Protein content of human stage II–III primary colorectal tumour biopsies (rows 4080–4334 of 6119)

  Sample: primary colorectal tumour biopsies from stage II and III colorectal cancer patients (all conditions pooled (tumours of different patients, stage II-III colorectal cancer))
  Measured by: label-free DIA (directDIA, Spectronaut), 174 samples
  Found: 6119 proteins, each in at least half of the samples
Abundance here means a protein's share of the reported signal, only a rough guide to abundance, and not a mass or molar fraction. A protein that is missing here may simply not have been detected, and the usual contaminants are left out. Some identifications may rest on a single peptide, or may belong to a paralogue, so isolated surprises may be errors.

  Prolyl endopeptidase-like (PREPL)	50 ppm
  Threonine synthase-like 1 (THNSL1)	50 ppm
  Up-regulator of cell proliferation (URGCP)	50 ppm
  RNA-binding motif protein, X-linked 2 (RBMX2)	50 ppm
  Serpin B10 (SERPINB10)	50 ppm
  Multidrug resistance-associated protein 1 (ABCC1)	50 ppm
  Esterase OVCA2 (OVCA2)	50 ppm
  tRNA (34-2'-O)-methyltransferase regulator WDR6 (WDR6)	50 ppm
  Oxidation resistance protein 1 (OXR1)	50 ppm
  Stimulator of interferon genes protein (STING1)	50 ppm
  Melanoma-associated antigen D2 (MAGED2)	50 ppm
  Small ribosomal subunit protein bS18m (MRPS18C)	50 ppm
  Autophagy protein 5 (ATG5)	50 ppm
  Cordon-bleu protein-like 1 (COBLL1)	50 ppm
  Putative ATP-dependent RNA helicase DHX57 (DHX57)	50 ppm
  Nonsense-mediated mRNA decay factor SMG5 (SMG5)	50 ppm
  GPI ethanolamine phosphate transferase 1 (PIGN)	50 ppm
  Unhealthy ribosome biogenesis protein 2 homolog (URB2)	50 ppm
  Actin filament-associated protein 1 (AFAP1)	50 ppm
  Ubiquitin-conjugating enzyme E2 R2 (UBE2R2)	50 ppm
  Transcription termination factor 3, mitochondrial (MTERF3)	50 ppm
  Protein BRICK1 (BRK1)	50 ppm
  Semenogelin-2 (SEMG2)	50 ppm
  Synaptojanin-2-binding protein (SYNJ2BP)	50 ppm
  M-phase phosphoprotein 8 (MPHOSPH8)	50 ppm
  Guanine nucleotide exchange factor VAV2 (VAV2)	50 ppm
  3'-5' exoribonuclease HELZ2 (HELZ2)	50 ppm
  Autophagy-related protein 16-1 (ATG16L1)	50 ppm
  Drebrin-like protein (DBNL)	50 ppm
  tRNA (guanine(27)-N(2))-dimethyltransferase (TRMT1L)	50 ppm
  Sentrin-specific protease 3 (SENP3)	50 ppm
  Complement factor I (CFI)	50 ppm
  Endoplasmic reticulum lectin 1 (ERLEC1)	50 ppm
  Malonyl-CoA-acyl carrier protein transacylase, mitochondrial (MCAT)	49 ppm
  Syntaxin-10 (STX10)	49 ppm
  Mitochondrial inner membrane protein OXA1L (OXA1L)	49 ppm
  RNA binding protein fox-1 homolog 2 (RBFOX2/RBFOX1)	49 ppm
  Progranulin (GRN)	49 ppm
  Neutrophil collagenase (MMP8)	49 ppm
  ATP synthase subunit s, mitochondrial (DMAC2L)	49 ppm
  Ankycorbin (RAI14)	49 ppm
  Pre-mRNA-splicing factor SLU7 (SLU7)	49 ppm
  Nuclear receptor-binding protein (NRBP1)	49 ppm
  HBS1-like protein (HBS1L)	49 ppm
  Uridine-cytidine kinase 2 (UCK2)	49 ppm
  Protein archease (ZBTB8OS)	49 ppm
  Krueppel-like factor 5 (KLF5)	49 ppm
  Adhesion G protein-coupled receptor E2 (ADGRE2)	49 ppm
  Nuclear receptor corepressor 2 (NCOR2)	49 ppm
  5'(3')-deoxyribonucleotidase, cytosolic type (NT5C)	49 ppm
  Retinoic acid receptor RXR-beta (RXRB)	49 ppm
  Ral GTPase-activating protein subunit beta (RALGAPB)	49 ppm
  Solute carrier family 12 member 6 (SLC12A6)	49 ppm
  Tripeptidyl-peptidase 1 (TPP1)	49 ppm
  Immunoglobulin heavy variable 3/OR16-12 (non-functional) (IGHV3OR16-12)	49 ppm
  Inositol monophosphatase 2 (IMPA2)	49 ppm
  Ubiquitin-associated domain-containing protein 2 (UBAC2)	49 ppm
  FH1/FH2 domain-containing protein 1 (FHOD1)	49 ppm
  Ubiquinone biosynthesis protein COQ9, mitochondrial (COQ9)	49 ppm
  Protein sel-1 homolog 3 (SEL1L3)	49 ppm
  Death-inducer obliterator 1 (DIDO1)	49 ppm
  Probable glutathione peroxidase 8 (GPX8)	49 ppm
  Serine/threonine-protein phosphatase 1 regulatory subunit 10 (PPP1R10)	49 ppm
  GTP cyclohydrolase 1 feedback regulatory protein (GCHFR)	49 ppm
  Guanine nucleotide-binding protein G(i) subunit alpha-3 (GNAI3)	49 ppm
  Lysophospholipid acyltransferase LPCAT4 (LPCAT4)	49 ppm
  Bcl-2-like protein 15 (BCL2L15)	49 ppm
  Pleckstrin homology domain-containing family F member 2 (PLEKHF2)	49 ppm
  Chromodomain-helicase-DNA-binding protein 2 (CHD2)	49 ppm
  Small ribosomal subunit protein uS5m (MRPS5)	49 ppm
  Adenylyltransferase and sulfurtransferase MOCS3 (MOCS3)	49 ppm
  Hepatocyte growth factor receptor (MET)	49 ppm
  Vesicle transport through interaction with t-SNAREs homolog 1B (VTI1B)	49 ppm
  ATPase MORC2 (MORC2)	49 ppm
  Small ribosomal subunit protein uS15m (MRPS15)	49 ppm
  Perilipin-4 (PLIN4)	49 ppm
  Chromatin modification-related protein MEAF6 (MEAF6)	49 ppm
  Chitinase domain-containing protein 1 (CHID1)	49 ppm
  Exosome complex component MTR3 (EXOSC6)	49 ppm
  KRR1 small subunit processome component homolog (KRR1)	49 ppm
  Prolyl 4-hydroxylase subunit alpha-2 (P4HA2)	49 ppm
  AF4/FMR2 family member 1 (AFF1)	49 ppm
  Aminopeptidase N (ANPEP)	49 ppm
  Protein VAC14 homolog (VAC14)	49 ppm
  Lysosomal acid glucosylceramidase (GBA1)	49 ppm
  Serine/threonine-protein phosphatase 2A 56 kDa regulatory subunit beta isoform (PPP2R5B)	49 ppm
  REST corepressor 1 (RCOR1)	49 ppm
  TATA element modulatory factor (TMF1)	49 ppm
  Dedicator of cytokinesis protein 8 (DOCK8)	48 ppm
  BRISC and BRCA1-A complex member 1 (BABAM1)	48 ppm
  Lysophospholipase D GDPD3 (GDPD3)	48 ppm
  Genetic suppressor element 1 (GSE1)	48 ppm
  Arf-GAP domain and FG repeat-containing protein 2 (AGFG2)	48 ppm
  SERPINE1 mRNA-binding protein 1 (SERBP1)	48 ppm
  Polyribonucleotide 5'-hydroxyl-kinase Clp1 (CLP1)	48 ppm
  Heterogeneous nuclear ribonucleoprotein L-like (HNRNPLL)	48 ppm
  Src kinase-associated phosphoprotein 2 (SKAP2)	48 ppm
  Rab3 GTPase-activating protein non-catalytic subunit (RAB3GAP2)	48 ppm
  DnaJ homolog subfamily C member 1 (DNAJC1)	48 ppm
  Ral GTPase-activating protein subunit alpha-2 (RALGAPA2)	48 ppm
  Metaxin-1 (MTX1)	48 ppm
  Peptide-N(4)-(N-acetyl-beta-glucosaminyl)asparagine amidase (NGLY1)	48 ppm
  Testis-expressed protein 10 (TEX10)	48 ppm
  N-alpha-acetyltransferase 10 (NAA10)	48 ppm
  Origin recognition complex subunit 4 (ORC4)	48 ppm
  Plexin-A2 (PLXNA2)	48 ppm
  Fructosamine-3-kinase (FN3K)	48 ppm
  Pre-rRNA-processing protein TSR1 homolog (TSR1)	48 ppm
  Alpha-galactosidase A (GLA)	48 ppm
  Pre-mRNA-splicing factor ATP-dependent RNA helicase PRP16 (DHX38)	48 ppm
  Fanconi anemia group D2 protein (FANCD2)	48 ppm
  YTH domain-containing family protein 1 (YTHDF1)	48 ppm
  Secernin-1 (SCRN1)	48 ppm
  Protein AATF (AATF)	48 ppm
  Golgi reassembly-stacking protein 2 (GORASP2)	48 ppm
  Mesoderm-specific transcript homolog protein (MEST)	48 ppm
  Signal transducer and activator of transcription 5B (STAT5B)	48 ppm
  General transcription factor 3C polypeptide 4 (GTF3C4)	48 ppm
  Ubiquitin-fold modifier-conjugating enzyme 1 (UFC1)	48 ppm
  GRIP and coiled-coil domain-containing protein 1 (GCC1)	48 ppm
  Peptidyl-prolyl cis-trans isomerase NIMA-interacting 4 (PIN4)	48 ppm
  NF-kappa-B inhibitor-interacting Ras-like protein 2 (NKIRAS2)	48 ppm
  TBC1 domain family member 2B (TBC1D2B)	48 ppm
  DNA-3-methyladenine glycosylase (MPG)	48 ppm
  Pantothenate kinase 2, mitochondrial (PANK2)	48 ppm
  NF-kappa-B-activating protein (NKAP)	48 ppm
  GRAM domain-containing protein 4 (GRAMD4)	48 ppm
  FHF complex subunit HOOK interacting protein 2A (FHIP2A)	48 ppm
  Dual specificity mitogen-activated protein kinase kinase 2 (MAP2K2)	48 ppm
  Unconventional myosin-Vc (MYO5C)	48 ppm
  Ubiquitin-like protein ISG15 (ISG15)	48 ppm
  COMM domain-containing protein 9 (COMMD9)	48 ppm
  Synaptopodin-2 (SYNPO2)	48 ppm
  Collagen alpha-1(V) chain (COL5A1)	48 ppm
  Peroxisomal ATPase PEX1 (PEX1)	48 ppm
  Transcriptional repressor p66-alpha (GATAD2A)	48 ppm
  Exosome complex component RRP4 (EXOSC2)	48 ppm
  Putative pre-mRNA-splicing factor ATP-dependent RNA helicase DHX32 (DHX32)	48 ppm
  Immunoglobulin heavy variable 4-39 (IGHV4-39)	47 ppm
  Pyrroline-5-carboxylate reductase 3 (PYCR3)	47 ppm
  Phosphatidylinositol 4-phosphate 3-kinase C2 domain-containing subunit alpha (PIK3C2A)	47 ppm
  Immunoglobulin heavy variable 3-15 (IGHV3-15)	47 ppm
  Natural resistance-associated macrophage protein 2 (SLC11A2)	47 ppm
  Glutamine synthetase (GLUL)	47 ppm
  NF-kappa-B-repressing factor (NKRF)	47 ppm
  tRNA-splicing endonuclease subunit Sen34 (TSEN34)	47 ppm
  Metastasis-associated in colon cancer protein 1 (MACC1)	47 ppm
  G-patch domain and KOW motifs-containing protein (GPKOW)	47 ppm
  RNA-binding protein 5 (RBM5)	47 ppm
  Protein TANC1 (TANC1)	47 ppm
  ERI1 exoribonuclease 3 (ERI3)	47 ppm
  D-glutamate cyclase, mitochondrial (DGLUCY)	47 ppm
  RAB11-binding protein RELCH (RELCH)	47 ppm
  DCN1-like protein 5 (DCUN1D5)	47 ppm
  Cell death regulator Aven (AVEN)	47 ppm
  Distal membrane-arm assembly complex protein 1 (DMAC1)	47 ppm
  Syntaxin-binding protein 5 (STXBP5)	47 ppm
  F-box only protein 30 (FBXO30)	47 ppm
  Serine dehydratase-like (SDSL)	47 ppm
  Coiled-coil domain-containing protein 88B (CCDC88B)	47 ppm
  tRNA (adenine(58)-N(1))-methyltransferase catalytic subunit TRMT61A (TRMT61A)	47 ppm
  Pyridoxine-5'-phosphate oxidase (PNPO)	47 ppm
  VPS35 endosomal protein-sorting factor-like (VPS35L)	47 ppm
  DBH-like monooxygenase protein 1 (MOXD1)	47 ppm
  Ribosomal RNA-processing protein 7 homolog A (RRP7A)	47 ppm
  Probable serine carboxypeptidase CPVL (CPVL)	47 ppm
  Protein SCO2 homolog, mitochondrial (SCO2)	47 ppm
  Calpain-5 (CAPN5)	47 ppm
  Small ribosomal subunit protein uS11m (MRPS11)	47 ppm
  Protein furry homolog-like (FRYL)	47 ppm
  Cytospin-A (SPECC1L)	47 ppm
  Thioredoxin reductase 2, mitochondrial (TXNRD2)	47 ppm
  Apoptotic protease-activating factor 1 (APAF1)	47 ppm
  Oxysterol-binding protein-related protein 3 (OSBPL3)	47 ppm
  Glutathione S-transferase Mu 2 (GSTM2)	47 ppm
  SUN domain-containing protein 1 (SUN1)	47 ppm
  PHD finger-like domain-containing protein 5A (PHF5A)	47 ppm
  Methylmalonyl-CoA epimerase, mitochondrial (MCEE)	47 ppm
  DNA-directed RNA polymerase I subunit RPA2 (POLR1B)	47 ppm
  Mini-chromosome maintenance complex-binding protein (MCMBP)	47 ppm
  Single Ig IL-1-related receptor (SIGIRR)	47 ppm
  Methionine aminopeptidase 1 (METAP1)	47 ppm
  Protein BUD31 homolog (BUD31)	47 ppm
  Mitochondrial import receptor subunit TOM20 homolog (TOMM20)	47 ppm
  Alpha-ketoglutarate dehydrogenase component 4 (KGD4)	47 ppm
  Formin-binding protein 1-like (FNBP1L)	47 ppm
  ATP-dependent RNA helicase DDX51 (DDX51)	47 ppm
  5'-nucleotidase (NT5E)	47 ppm
  Histone lysine demethylase PHF8 (PHF8)	47 ppm
  Differentially expressed in FDCP 6 homolog (DEF6)	47 ppm
  Phospholipid-transporting ATPase IF (ATP11B)	47 ppm
  CD81 antigen (CD81)	46 ppm
  DNA-directed RNA polymerase II subunit RPB7 (POLR2G)	46 ppm
  PH-interacting protein (PHIP)	46 ppm
  Interferon-inducible double-stranded RNA-dependent protein kinase activator A (PRKRA)	46 ppm
  Dimethyladenosine transferase 2, mitochondrial (TFB2M)	46 ppm
  RalA-binding protein 1 (RALBP1)	46 ppm
  Conserved oligomeric Golgi complex subunit 8 (COG8)	46 ppm
  Alpha- and gamma-adaptin-binding protein p34 (AAGAB)	46 ppm
  Protein HGH1 homolog (HGH1)	46 ppm
  Retinal rod rhodopsin-sensitive cGMP 3',5'-cyclic phosphodiesterase subunit delta (PDE6D)	46 ppm
  Glycerophosphocholine phosphodiesterase GPCPD1 (GPCPD1)	46 ppm
  DNA-directed RNA polymerase I subunit RPA34 (POLR1G)	46 ppm
  Tubulin-specific chaperone D (TBCD)	46 ppm
  Iron-sulfur cluster assembly 1 homolog, mitochondrial (ISCA1)	46 ppm
  Spermatid perinuclear RNA-binding protein (STRBP)	46 ppm
  Signal-transducing adaptor protein 2 (STAP2)	46 ppm
  Caspase-3 (CASP3)	46 ppm
  RAB7A-interacting MON1-CCZ1 complex subunit 1 (RIMOC1)	46 ppm
  5'-deoxynucleotidase HDDC2 (HDDC2)	46 ppm
  Choline/ethanolamine kinase (CHKB)	46 ppm
  Ephrin type-A receptor 2 (EPHA2)	46 ppm
  Tyrosine-protein phosphatase non-receptor type 9 (PTPN9)	46 ppm
  Probable E3 ubiquitin-protein ligase HERC4 (HERC4)	46 ppm
  Asparaginyl-tRNA synthetase (NARS2)	46 ppm
  E3 ubiquitin-protein ligase RBBP6 (RBBP6)	46 ppm
  Integrin alpha-IIb (ITGA2B)	46 ppm
  Phosphatidylserine decarboxylase proenzyme, mitochondrial (PISD)	46 ppm
  CAP-Gly domain-containing linker protein 1 (CLIP1)	46 ppm
  Alpha-crystallin B chain (CRYAB)	46 ppm
  Neutrophil defensin 3 (DEFA3)	46 ppm
  Bromodomain-containing protein 4 (BRD4)	46 ppm
  3'-5' RNA helicase YTHDC2 (YTHDC2)	46 ppm
  High mobility group nucleosome-binding domain-containing protein 5 (HMGN5)	46 ppm
  GTPase KRas (KRAS)	46 ppm
  Zinc finger protein 185 (ZNF185)	46 ppm
  Zinc-regulated GTPase metalloprotein activator 1F (ZNG1F/ZNG1C/ZNG1E/…)	46 ppm
  Splicing regulatory glutamine/lysine-rich protein 1 (SREK1)	46 ppm
  Oxidized purine nucleoside triphosphate hydrolase (NUDT1)	46 ppm
  Integrin beta-3 (ITGB3)	46 ppm
  Replication protein A 32 kDa subunit (RPA2)	46 ppm
  Amyloid beta A4 precursor protein-binding family B member 1-interacting protein (APBB1IP)	46 ppm
  Condensin-2 complex subunit G2 (NCAPG2)	46 ppm
  Sorting nexin-18 (SNX18)	46 ppm
  Phosphofurin acidic cluster sorting protein 1 (PACS1)	46 ppm
  GA-binding protein alpha chain (GABPA)	46 ppm
  Homeobox protein CDX-2 (CDX2)	46 ppm
  Ubiquilin-2 (UBQLN2)	46 ppm
  Prominin-1 (PROM1)	46 ppm
  Methyl-CpG-binding protein 2 (MECP2)	46 ppm
  Transcription elongation factor SPT4 (SUPT4H1)	46 ppm
  Switch-associated protein 70 (SWAP70)	46 ppm
  Phosphatidylinositol 4-kinase alpha (PI4KA)	46 ppm
  Stromal membrane-associated protein 1 (SMAP1)	46 ppm
  Caspase activity and apoptosis inhibitor 1 (CAAP1)	46 ppm
  BLOC-1-related complex subunit 5 (BORCS5)	46 ppm
  Pre-mRNA-splicing factor RBM22 (RBM22)	46 ppm
  Secretory carrier-associated membrane protein 1 (SCAMP1)	46 ppm
  Immunoglobulin kappa variable 1D-33 (IGKV1D-33/IGKV1-33)	46 ppm
  Spliceosome-associated protein CWC15 homolog (CWC15)	46 ppm
  Dual specificity protein phosphatase 22 (DUSP22)	46 ppm
  Insulin receptor (INSR)	46 ppm
  Serine/threonine-protein kinase SMG1 (SMG1)	45 ppm
  Zinc finger CCCH-type antiviral protein 1-like (ZC3HAV1L)	45 ppm
  Probable E3 ubiquitin-protein ligase HERC1 (HERC1)	45 ppm